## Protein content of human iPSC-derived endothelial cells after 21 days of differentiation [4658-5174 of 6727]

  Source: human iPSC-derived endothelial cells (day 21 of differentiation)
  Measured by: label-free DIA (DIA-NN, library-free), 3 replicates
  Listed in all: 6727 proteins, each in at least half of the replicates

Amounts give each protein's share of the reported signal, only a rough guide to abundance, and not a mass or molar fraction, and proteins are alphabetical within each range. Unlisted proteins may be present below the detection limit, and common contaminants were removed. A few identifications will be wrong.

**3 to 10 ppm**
ABCB4 (Phosphatidylcholine translocator ABCB4); ABCB6 (ATP-binding cassette sub-family B member 6); ABHD17B (Alpha/beta hydrolase domain-containing protein 17B); ABHD5 (1-acylglycerol-3-phosphate O-acyltransferase ABHD5); ABI2 (Abl interactor 2); ABI3 (ABI gene family member 3); ACAD10 (Acyl-CoA dehydrogenase family member 10); ACOT1 (Acyl-coenzyme A thioesterase 1); ACP6 (Lysophosphatidic acid phosphatase type 6); ADAM17 (Disintegrin and metalloproteinase domain-containing protein 17); ADAM19 (Disintegrin and metalloproteinase domain-containing protein 19); ADAMTS7 (A disintegrin and metalloproteinase with thrombospondin motifs 7); ADGRG6 (Adhesion G-protein coupled receptor G6); ADH6 (Alcohol dehydrogenase 6); AFG2B (ATPase family gene 2 protein homolog B); AGO1 (Protein argonaute-1); AHCYL1 (S-adenosylhomocysteine hydrolase-like protein 1); AIG1 (Androgen-induced gene 1 protein); ALDH1A2 (Retinal dehydrogenase 2); ALG8 (Dolichyl pyrophosphate Glc1Man9GlcNAc2 alpha-1,3-glucosyltransferase); ALKBH3 (Alpha-ketoglutarate-dependent dioxygenase alkB homolog 3); ALKBH4 (Alpha-ketoglutarate-dependent dioxygenase alkB homolog 4); ALPL (Alkaline phosphatase, tissue-nonspecific isozyme); AMMECR1L (AMMECR1-like protein).
ANAPC2 (Anaphase-promoting complex subunit 2); ANK2 (Ankyrin-2); ANKRD13A (Ankyrin repeat domain-containing protein 13A); ANKRD28 (Serine/threonine-protein phosphatase 6 regulatory ankyrin repeat subunit A); ANKS1A (Ankyrin repeat and SAM domain-containing protein 1A); ANOS1 (Anosmin-1); AP4M1 (AP-4 complex subunit mu-1); ARHGAP10 (Rho GTPase-activating protein 10); ARHGAP4 (Rho GTPase-activating protein 4); ARHGEF10 (Rho guanine nucleotide exchange factor 10); ARHGEF12 (Rho guanine nucleotide exchange factor 12); ARHGEF18 (Rho guanine nucleotide exchange factor 18); ARHGEF28 (Rho guanine nucleotide exchange factor 28); ARID2 (AT-rich interactive domain-containing protein 2); ARL15 (ADP-ribosylation factor-like protein 15); ASB6 (Ankyrin repeat and SOCS box protein 6); ATE1 (Arginyl-tRNA--protein transferase 1); ATG5 (Autophagy protein 5); ATP13A3 (Polyamine-transporting ATPase 13A3); BAG1 (BAG family molecular chaperone regulator 1); BARGIN/SH3BP1 (Bargin); BAZ2A (Bromodomain adjacent to zinc finger domain protein 2A); BCAR3 (Breast cancer anti-estrogen resistance protein 3); BCL7A/BCL7C/BCL7B (B-cell CLL/lymphoma 7 protein family member A).
BEND3 (BEN domain-containing protein 3); BMPER (BMP-binding endothelial regulator protein); BMPR2 (Bone morphogenetic protein receptor type-2); BOLA2 (BolA-like protein 2); BORCS6 (BLOC-1-related complex subunit 6); BRAP (BRCA1-associated protein); BRCC3 (Lys-63-specific deubiquitinase BRCC36); BRD2 (Bromodomain-containing protein 2); BRMS1L (Breast cancer metastasis-suppressor 1-like protein); BTBD10 (BTB/POZ domain-containing protein 10); C19orf47 (Uncharacterized protein C19orf47); C2CD5 (C2 domain-containing protein 5); CACTIN (Splicing factor Cactin); CADM4 (Cell adhesion molecule 4); CALCOCO2 (Calcium-binding and coiled-coil domain-containing protein 2); CBR3 (Carbonyl reductase [NADPH] 3); CCDC9 (Coiled-coil domain-containing protein 9); CCDC93 (Coiled-coil domain-containing protein 93); CCNT2 (Cyclin-T2); CDC42EP2 (Cdc42 effector protein 2); CDK12 (Cyclin-dependent kinase 12); CDKN1A (Cyclin-dependent kinase inhibitor 1); CDR2L (Cerebellar degeneration-related protein 2-like); CEP104 (Centrosomal protein of 104 kDa).
CEP192 (Centrosomal protein of 192 kDa); CERS5 (Ceramide synthase 5); CHD1L (Chromodomain-helicase-DNA-binding protein 1-like); CHEK2 (Serine/threonine-protein kinase Chk2); CHMP6 (Charged multivesicular body protein 6); CHRAC1 (Chromatin accessibility complex protein 1); CHST3 (Carbohydrate sulfotransferase 3); CKMT1A (Creatine kinase U-type, mitochondrial); CLCN6 (H(+)/Cl(-) exchange transporter 6); CLN6 (Ceroid-lipofuscinosis neuronal protein 6); CLNS1A (Methylosome subunit pICln); CMSS1 (Protein CMSS1); CMTR1 (Cap-specific mRNA (nucleoside-2'-O-)-methyltransferase 1); CNOT11 (CCR4-NOT transcription complex subunit 11); CNOT9 (CCR4-NOT transcription complex subunit 9); COL11A2 (Collagen alpha-2(XI) chain); COL2A1 (Collagen alpha-1(II) chain); COLGALT2 (Procollagen galactosyltransferase 2); COMMD3 (COMM domain-containing protein 3); COMTD1 (Catechol O-methyltransferase domain-containing protein 1); COPS7B (COP9 signalosome complex subunit 7b); COQ5 (2-methoxy-6-polyprenyl-1,4-benzoquinol methylase, mitochondrial); COQ6 (Ubiquinone biosynthesis monooxygenase COQ6, mitochondrial); COQ8B (Atypical kinase COQ8B, mitochondrial).
CPEB4/CPEB2 (Cytoplasmic polyadenylation element-binding protein 4); CSTF2T (Cleavage stimulation factor subunit 2 tau variant); CTSV (Cathepsin L2); CTU2 (Cytoplasmic tRNA 2-thiolation protein 2); CUX1 (Protein CASP); CWF19L2 (CWF19-like protein 2); CYB5R2 (NADH-cytochrome b5 reductase 2); CYP27A1 (Sterol 26-hydroxylase, mitochondrial); CYP2U1 (Cytochrome P450 2U1); CYTH1/CYTH2 (Cytohesin-1); CYTH2 (Cytohesin-2); DAB2IP (Disabled homolog 2-interacting protein); DCAF1 (DDB1- and CUL4-associated factor 1); DCAF5 (DDB1- and CUL4-associated factor 5); DCBLD1 (Discoidin, CUB and LCCL domain-containing protein 1); DCTPP1 (dCTP pyrophosphatase 1); DENND11 (DENN domain-containing protein 11); DENND2B (DENN domain-containing protein 2B); DENND5B (DENN domain-containing protein 5B); DHX32 (Putative pre-mRNA-splicing factor ATP-dependent RNA helicase DHX32); DHX33 (ATP-dependent RNA helicase DHX33); DHX34 (Probable ATP-dependent RNA helicase DHX34); DMD (Dystrophin); DNAJB2 (DnaJ homolog subfamily B member 2).
DNMT3A (DNA (cytosine-5)-methyltransferase 3A); DOK1 (Docking protein 1); DOLK (Dolichol kinase); DPH7 (Diphthine methyltransferase); DPY19L4 (Probable C-mannosyltransferase DPY19L4); DSC2 (Desmocollin-2); DVL2 (Segment polarity protein dishevelled homolog DVL-2); ECD (Protein ecdysoneless homolog); EEF2K (Eukaryotic elongation factor 2 kinase); EFEMP2 (EGF-containing fibulin-like extracellular matrix protein 2); EMC6 (ER membrane protein complex subunit 6); EML1 (Echinoderm microtubule-associated protein-like 1); EML2 (Echinoderm microtubule-associated protein-like 2); EP300 (Histone acetyltransferase p300); EP400 (E1A-binding protein p400); EPB41 (Protein 4.1); ERBB2 (Receptor tyrosine-protein kinase erbB-2); ERI1 (3'-5' exoribonuclease 1); ERO1B/ERO1A (ERO1-like protein beta); ETNK1 (Ethanolamine kinase 1); ETS1 (Protein C-ets-1); ETV3 (ETS translocation variant 3); EXOC6 (Exocyst complex component 6); EXT1 (Exostosin-1).
FABP3 (Fatty acid-binding protein, heart); FADD (FAS-associated death domain protein); FADS1 (Acyl-CoA (8-3)-desaturase); FAIM (Fas apoptotic inhibitory molecule 1); FAM124B (Protein FAM124B); FAM20B (Glycosaminoglycan xylosylkinase); FAM210A (Protein FAM210A); FAM83H (Protein FAM83H); FAP (Prolyl endopeptidase FAP); FBXL12 (F-box/LRR-repeat protein 12); FBXL2 (F-box/LRR-repeat protein 2); FBXL6 (F-box/LRR-repeat protein 6); FBXL8 (F-box/LRR-repeat protein 8); FBXO2 (F-box only protein 2); FBXO38 (F-box only protein 38); FEZ2 (Fasciculation and elongation protein zeta-2); FGFR1 (Fibroblast growth factor receptor 1); FIG4 (Polyphosphoinositide phosphatase); FILIP1 (Filamin-A-interacting protein 1); FKRP (Ribitol 5-phosphate transferase FKRP); FLRT2 (Leucine-rich repeat transmembrane protein FLRT2); FOSL2 (Fos-related antigen 2); FOXC2 (Forkhead box protein C2); FOXO1 (Forkhead box protein O1).
FSD1 (Fibronectin type III and SPRY domain-containing protein 1); FTH1 (Ferritin heavy chain); FURIN (Furin); FYCO1 (FYVE and coiled-coil domain-containing protein 1); FZD6 (Frizzled-6); GAS6 (Growth arrest-specific protein 6); GCC2 (GRIP and coiled-coil domain-containing protein 2); GCSH (Glycine cleavage system H protein, mitochondrial); GFOD1 (Glucose-fructose oxidoreductase domain-containing protein 1); GINM1 (Glycoprotein integral membrane protein 1); GLUL (Glutamine synthetase); GOLGA7 (Golgin subfamily A member 7); GOLM1 (Golgi membrane protein 1); GPT2 (Alanine aminotransferase 2); GRAP (GRB2-related adapter protein); GREB1 (Protein GREB1); GSTT1 (Glutathione S-transferase theta-1); GTF2A2 (Transcription initiation factor IIA subunit 2); HACD1 (Very-long-chain (3R)-3-hydroxyacyl-CoA dehydratase 1); HACD4 (Very-long-chain (3R)-3-hydroxyacyl-CoA dehydratase 4); HAL (Histidine ammonia-lyase); HCLS1 (Hematopoietic lineage cell-specific protein); HEATR5A (HEAT repeat-containing protein 5A); HEMK2 (Methyltransferase HEMK2).
HHIP (Hedgehog-interacting protein); HID1 (Protein HID1); HIF1AN (Hypoxia-inducible factor 1-alpha inhibitor); HIRA (Protein HIRA); HLCS (Biotin--protein ligase); HMGB2 (High mobility group protein B2); HSF1 (Heat shock factor protein 1); IFIT5 (Interferon-induced protein with tetratricopeptide repeats 5); IGF1R (Insulin-like growth factor 1 receptor); IL33 (Interleukin-33); IL4R (Interleukin-4 receptor subunit alpha); IMPACT (Protein IMPACT); INPP5F (Phosphatidylinositide phosphatase SAC2); INTS6L/INTS6 (Integrator complex subunit 6-like); IPO13 (Importin-13); ITPR1 (Inositol 1,4,5-trisphosphate-gated calcium channel ITPR1); JUN (Transcription factor Jun); JUNB (Transcription factor JunB); JUND (Transcription factor JunD); KATNB1 (Katanin p80 WD40 repeat-containing subunit B1); KDM4A (Lysine-specific demethylase 4A); KIAA1217 (Sickle tail protein homolog); KIF15 (Kinesin-like protein KIF15); KLHL5 (Kelch-like protein 5).
KLHL7 (Kelch-like protein 7); KLHL9/KLHL13 (Kelch-like protein 9); KMT2B (Histone-lysine N-methyltransferase 2B); KNOP1 (Lysine-rich nucleolar protein 1); KNTC1 (Kinetochore-associated protein 1); KRIT1 (Krev interaction trapped protein 1); L2HGDH (L-2-hydroxyglutarate dehydrogenase, mitochondrial); LETMD1 (LETM1 domain-containing protein 1); LHPP (Phospholysine phosphohistidine inorganic pyrophosphate phosphatase); LIG1 (DNA ligase 1); LIMD2 (LIM domain-containing protein 2); LMOD1 (Leiomodin-1); LRRC14 (Leucine-rich repeat-containing protein 14); LXN (Latexin); LYSMD3 (LysM and putative peptidoglycan-binding domain-containing protein 3); MAP3K20 (Mitogen-activated protein kinase kinase kinase 20); MAP3K7 (Mitogen-activated protein kinase kinase kinase 7); MAPK12 (Mitogen-activated protein kinase 12); MAST4 (Microtubule-associated serine/threonine-protein kinase 4); MAU2 (MAU2 chromatid cohesion factor homolog); MBOAT2 (Membrane-bound glycerophospholipid O-acyltransferase 2); MCL1 (Induced myeloid leukemia cell differentiation protein Mcl-1); MED12L/MED12 (Mediator of RNA polymerase II transcription subunit 12-like protein); MED13L (Mediator of RNA polymerase II transcription subunit 13-like).
MED27 (Mediator of RNA polymerase II transcription subunit 27); MED4 (Mediator of RNA polymerase II transcription subunit 4); MEN1 (Menin); MEPCE (7SK snRNA methylphosphate capping enzyme); METTL15 (12S rRNA N(4)-cytidine methyltransferase METTL15); METTL16 (RNA N(6)-adenosine-methyltransferase METTL16); METTL26 (Methyltransferase-like 26); MGME1 (Mitochondrial genome maintenance exonuclease 1); MGMT (Methylated-DNA--protein-cysteine methyltransferase); Mgu (Uroporphyrinogen-III synthase); MIGA2 (Mitoguardin 2); MLKL (Mixed lineage kinase domain-like protein); MOB2 (MOB kinase activator 2); MOCS1 (Molybdenum cofactor biosynthesis protein 1); MORF4L1 (Mortality factor 4-like protein 1); MPV17L2 (Mpv17-like protein 2); MPZL1 (Myelin protein zero-like protein 1); MRAS (Ras-related protein M-Ras); MRPL33 (Large ribosomal subunit protein bL33m); MRPS10 (Small ribosomal subunit protein uS10m); MSH3 (DNA mismatch repair protein Msh3); MTG2 (Mitochondrial ribosome-associated GTPase 2); MTRES1 (Mitochondrial transcription rescue factor 1); MUC5B (Mucin-5B).
MYO18A (Unconventional myosin-XVIIIa); NADK (NAD kinase); NAT1 (Arylamine N-acetyltransferase 1); NBEAL1 (Neurobeachin-like protein 1); NCKAP5 (Nck-associated protein 5); NCOA3 (Nuclear receptor coactivator 3); NCOA6 (Nuclear receptor coactivator 6); NEDD1 (Protein NEDD1); NEK9 (Serine/threonine-protein kinase Nek9); NFYB (Nuclear transcription factor Y subunit beta); NISCH (Nischarin); NME7 (Nucleoside diphosphate kinase homolog 7); NOCT (Nocturnin); NOL4L (Nucleolar protein 4-like); NOTCH1 (Neurogenic locus notch homolog protein 1); NOTCH3 (Neurogenic locus notch homolog protein 3); NPHP3 (Nephrocystin-3); NR2F6 (Nuclear receptor subfamily 2 group F member 6); NRDE2 (Nuclear exosome regulator NRDE2); NRF1 (Nuclear respiratory factor 1); NSMCE4A (Non-structural maintenance of chromosomes element 4 homolog A); NUDT15 (Nucleotide triphosphate diphosphatase NUDT15); OPA3 (Optic atrophy 3 protein); OPLAH (5-oxoprolinase).
OPTN (Optineurin); ORC4 (Origin recognition complex subunit 4); ORC5 (Origin recognition complex subunit 5); ORMDL3 (ORM1-like protein 3); OSBPL11 (Oxysterol-binding protein-related protein 11); OTUD4 (OTU domain-containing protein 4); OTUD7B (OTU domain-containing protein 7B); OXNAD1 (Oxidoreductase NAD-binding domain-containing protein 1); P4HTM (Transmembrane prolyl 4-hydroxylase); PACS2 (Phosphofurin acidic cluster sorting protein 2); PAM (Peptidyl-glycine alpha-amidating monooxygenase); PANK1/PANK3 (Pantothenate kinase 1); PANK2 (Pantothenate kinase 2, mitochondrial); PANK3 (Pantothenate kinase 3); PARL (Presenilin-associated rhomboid-like protein, mitochondrial); PCDHA12 (Protocadherin alpha-12); PCF11 (Pre-mRNA cleavage complex 2 protein Pcf11); PCM1 (Pericentriolar material 1 protein); PDK1 ([Pyruvate dehydrogenase (acetyl-transferring)] kinase isozyme 1, mitochondrial); PEX16 (Peroxisomal membrane protein PEX16); PFDN5 (Prefoldin subunit 5); PGAP6 (Post-GPI attachment to proteins factor 6); PGGT1B (Geranylgeranyl transferase type-1 subunit beta); PHAX (Phosphorylated adapter RNA export protein).
PHF3 (PHD finger protein 3); PHIP (PH-interacting protein); PHRF1 (PHD and RING finger domain-containing protein 1); PI4K2B (Phosphatidylinositol 4-kinase type 2-beta); PIGQ (Phosphatidylinositol N-acetylglucosaminyltransferase subunit Q); PIK3C2B (Phosphatidylinositol 4-phosphate 3-kinase C2 domain-containing subunit beta); PIK3R1 (Phosphatidylinositol 3-kinase regulatory subunit alpha); PIP4K2A/PIP4K2B (Phosphatidylinositol 5-phosphate 4-kinase type-2 alpha); PLA2G4A (Cytosolic phospholipase A2); PLEKHA6 (Pleckstrin homology domain-containing family A member 6); PLEKHM2 (Pleckstrin homology domain-containing family M member 2); PLPP3 (Phospholipid phosphatase 3); PLXDC2 (Plexin domain-containing protein 2); PLXNA3 (Plexin-A3); POLA2 (DNA polymerase alpha subunit B); POLD2 (DNA polymerase delta subunit 2); POLG2 (DNA polymerase subunit gamma-2); POLR1G (DNA-directed RNA polymerase I subunit RPA34); POLR2M (DNA-directed RNA polymerase II subunit GRINL1A); POLR3C (DNA-directed RNA polymerase III subunit RPC3); POLR3D (DNA-directed RNA polymerase III subunit RPC4); POP4 (Ribonuclease P protein subunit p29); PPHLN1 (Periphilin-1); PPIL2 (RING-type E3 ubiquitin-protein ligase PPIL2).
PPM1B (Protein phosphatase 1B); PPP2R1B (Serine/threonine-protein phosphatase 2A 65 kDa regulatory subunit A beta isoform); PRADC1 (Protease-associated domain-containing protein 1); PRAG1 (Inactive tyrosine-protein kinase PRAG1); PRKCB/PRKCA (Protein kinase C beta type); PRKD1/PRKD2 (Serine/threonine-protein kinase D1); PRPS1 (Ribose-phosphate pyrophosphokinase 1); PRR3 (Proline-rich protein 3); PRXL2C (Peroxiredoxin-like 2C); PSENEN (Gamma-secretase subunit PEN-2); PSMB8 (Proteasome subunit beta type-8); PSMD10 (26S proteasome non-ATPase regulatory subunit 10); PTPN2 (Tyrosine-protein phosphatase non-receptor type 2); PTPRG (Receptor-type tyrosine-protein phosphatase gamma); PTPRK (Receptor-type tyrosine-protein phosphatase kappa); PYROXD1 (Pyridine nucleotide-disulfide oxidoreductase domain-containing protein 1); RAB11FIP1 (Rab11 family-interacting protein 1); RAB33A/RAB33B (Ras-related protein Rab-33A); RAB33B (Ras-related protein Rab-33B); RALGAPA2 (Ral GTPase-activating protein subunit alpha-2); RAMAC (RNA guanine-N7 methyltransferase activating subunit); RBFA (Putative ribosome-binding factor A, mitochondrial); RBM23 (Probable RNA-binding protein 23); RBM33 (RNA-binding protein 33).
RBPJ (Recombining binding protein suppressor of hairless); RBSN (Rabenosyn-5); RCAN1 (Calcipressin-1); RCOR3/RCOR1 (REST corepressor 3); REEP4 (Receptor expression-enhancing protein 4); RFC3 (Replication factor C subunit 3); RFLNA (Refilin-A); RFX1 (MHC class II regulatory factor RFX1); RGS12 (Regulator of G-protein signaling 12); RHBDD1 (Rhomboid-related protein 4); RHOJ (Rho-related GTP-binding protein RhoJ); RIF1 (Telomere-associated protein RIF1); RIMOC1 (RAB7A-interacting MON1-CCZ1 complex subunit 1); RNF113A (E3 ubiquitin-protein ligase RNF113A); RNF123 (E3 ubiquitin-protein ligase RNF123); RNF25 (E3 ubiquitin-protein ligase RNF25); RNF31 (E3 ubiquitin-protein ligase RNF31); ROBO1 (Roundabout homolog 1); RPE (Ribulose-phosphate 3-epimerase); RPL36A/RPL36AL (Large ribosomal subunit protein eL42); RPS29 (Small ribosomal subunit protein uS14); RPS6KA3/RPS6KA1 (Ribosomal protein S6 kinase alpha-3); RPS6KA4 (Ribosomal protein S6 kinase alpha-4); RPUSD3 (Mitochondrial mRNA pseudouridine synthase RPUSD3).
RRP15 (RRP15-like protein); RRP8 (Ribosomal RNA-processing protein 8); RSF1 (Remodeling and spacing factor 1); RSPRY1 (RING finger and SPRY domain-containing protein 1); RSRC1 (Serine/Arginine-related protein 53); RTL8C (Retrotransposon Gag-like protein 8C); RTN2 (Reticulon-2); S100A4 (Protein S100-A4); SAMD9 (Sterile alpha motif domain-containing protein 9); SAP30 (Histone deacetylase complex subunit SAP30); SARM1 (NAD(+) hydrolase SARM1); SCAF11 (Protein SCAF11); SCAMP4 (Secretory carrier-associated membrane protein 4); SEC62 (Translocation protein SEC62); SECISBP2L (Selenocysteine insertion sequence-binding protein 2-like); SELENOO (Protein adenylyltransferase SelO, mitochondrial); SERPINB2 (Plasminogen activator inhibitor 2); SERPINF1 (Pigment epithelium-derived factor); SETDB1 (Histone-lysine N-methyltransferase SETDB1); SGTB (Small glutamine-rich tetratricopeptide repeat-containing protein beta); SH2D3C (SH2 domain-containing protein 3C); SIN3B (Paired amphipathic helix protein Sin3b); SIPA1L2 (Signal-induced proliferation-associated 1-like protein 2); SIRT5 (NAD-dependent protein deacylase sirtuin-5, mitochondrial).
SKP1 (S-phase kinase-associated protein 1); SLC12A7 (Solute carrier family 12 member 7); SLC25A30 (Kidney mitochondrial carrier protein 1); SLC35A4 (SLC35A4 upstream open reading frame protein); SLC35D2 (Nucleotide sugar transporter SLC35D2); SLC39A11 (Zinc transporter ZIP11); SLC39A14 (Metal cation symporter ZIP14); SLC39A7 (Zinc transporter SLC39A7); SLC66A2 (Solute carrier family 66 member 2); SLC7A2 (Cationic amino acid transporter 2); SMARCD1 (SWI/SNF-related matrix-associated actin-dependent regulator of chromatin subfamily D member 1); SMC6 (Structural maintenance of chromosomes protein 6); SNIP1 (Smad nuclear-interacting protein 1); SNX14 (Sorting nexin-14); SPG11 (Spatacsin); SPTY2D1 (Protein SPT2 homolog); SRBD1 (S1 RNA-binding domain-containing protein 1); SRGAP1 (SLIT-ROBO Rho GTPase-activating protein 1); STAMBP (STAM-binding protein); STX17 (Syntaxin-17); STXBP4 (Syntaxin-binding protein 4); STXBP5 (Syntaxin-binding protein 5); SURF6 (Surfeit locus protein 6); SYN3 (Synapsin-3).
SYNRG (Synergin gamma); SYTL4 (Synaptotagmin-like protein 4); TAF3 (Transcription initiation factor TFIID subunit 3); TBC1D20 (TBC1 domain family member 20); TBC1D7 (TBC1 domain family member 7); TCAF2 (TRPM8 channel-associated factor 2); TCF4 (Transcription factor 4); TENM3 (Teneurin-3); TGFBR1 (TGF-beta receptor type-1); TIE1 (Tyrosine-protein kinase receptor Tie-1); TK1 (Thymidine kinase, cytosolic); TLK2 (Serine/threonine-protein kinase tousled-like 2); TM7SF2 (Delta(14)-sterol reductase TM7SF2); TMEM231 (Transmembrane protein 231); TMEM267 (Transmembrane protein 267); TMSB4X (Thymosin beta-4); TPRKB (EKC/KEOPS complex subunit TPRKB); TRAF7 (E3 ubiquitin-protein ligase TRAF7); TRAPPC9 (Trafficking protein particle complex subunit 9); TRIM11 (E3 ubiquitin-protein ligase TRIM11); TRIM24 (Transcription intermediary factor 1-alpha); TRIM38 (E3 ubiquitin-protein ligase TRIM38); TRIM46 (Tripartite motif-containing protein 46); TRIM5 (Tripartite motif-containing protein 5).
TRIM65 (E3 ubiquitin-protein ligase TRIM65); TRMT5 (tRNA (guanine(37)-N(1))-methyltransferase); TRMT61B (tRNA (adenine(58)-N(1))-methyltransferase, mitochondrial); TRPC4AP (Short transient receptor potential channel 4-associated protein); TSC22D4 (TSC22 domain family protein 4); TSR3 (18S rRNA aminocarboxypropyltransferase); TTC38 (Tetratricopeptide repeat protein 38); TTPAL (Alpha-tocopherol transfer protein-like); TUT7 (Terminal uridylyltransferase 7); TXNRD2 (Thioredoxin reductase 2, mitochondrial); TYK2 (Non-receptor tyrosine-protein kinase TYK2); TYMP (Thymidine phosphorylase); TYW1 (S-adenosyl-L-methionine-dependent tRNA 4-demethylwyosine synthase TYW1); TYW5 (tRNA wybutosine-synthesizing protein 5); UAP1L1 (UDP-N-acetylhexosamine pyrophosphorylase-like protein 1); UBE2A (Ubiquitin-conjugating enzyme E2 A); UBE2F (NEDD8-conjugating enzyme UBE2F); UBE2J2 (Ubiquitin-conjugating enzyme E2 J2); UBR7 (Putative E3 ubiquitin-protein ligase UBR7); UBXN6 (UBX domain-containing protein 6); UNC119B (Protein unc-119 homolog B); UQCC2 (Ubiquinol-cytochrome c reductase complex assembly factor 2); USP13 (Ubiquitin carboxyl-terminal hydrolase 13); USP25 (Ubiquitin carboxyl-terminal hydrolase 25).
USP28 (Ubiquitin carboxyl-terminal hydrolase 28); USP34 (Ubiquitin carboxyl-terminal hydrolase 34); USP40 (Ubiquitin carboxyl-terminal hydrolase 40); USP46 (Ubiquitin carboxyl-terminal hydrolase 46); UVRAG (UV radiation resistance-associated gene protein); UXT (Protein UXT); VAMP4 (Vesicle-associated membrane protein 4); VLDLR (Very low-density lipoprotein receptor); VMA22 (Vacuolar ATPase assembly protein VMA22); VPS13A (Intermembrane lipid transfer protein VPS13A); WDFY2 (WD repeat and FYVE domain-containing protein 2); WDFY3 (WD repeat and FYVE domain-containing protein 3); WDR59 (GATOR2 complex protein WDR59); WDR89 (WD repeat-containing protein 89); WNK1 (Serine/threonine-protein kinase WNK1); WNK4/WNK1/WNK2 (Serine/threonine-protein kinase WNK4); WWC2 (Protein WWC2); XPO6 (Exportin-6); YEATS2 (YEATS domain-containing protein 2); YJU2 (Splicing factor YJU2); YPEL5 (Protein yippee-like 5); ZBTB8OS (Protein archease); ZC3H11B (Zinc finger CCCH domain-containing protein 11B); ZC3H13 (Zinc finger CCCH domain-containing protein 13).
ZC3H7A (Zinc finger CCCH domain-containing protein 7A); ZEB2 (Zinc finger E-box-binding homeobox 2); ZFAND1 (AN1-type zinc finger protein 1); ZFP36L2 (mRNA decay activator protein ZFP36L2); ZFTA (Zinc finger translocation-associated protein); ZG16B (Pancreatic adenocarcinoma up-regulated factor); ZKSCAN1 (Zinc finger protein with KRAB and SCAN domains 1); ZNF185 (Zinc finger protein 185); ZNF280C (Zinc finger protein 280C); ZNF346 (Zinc finger protein 346); ZNF706 (Zinc finger protein 706); ZNG1F/ZNG1B/ZNG1A (Zinc-regulated GTPase metalloprotein activator 1F); ZYG11B (Protein zyg-11 homolog B).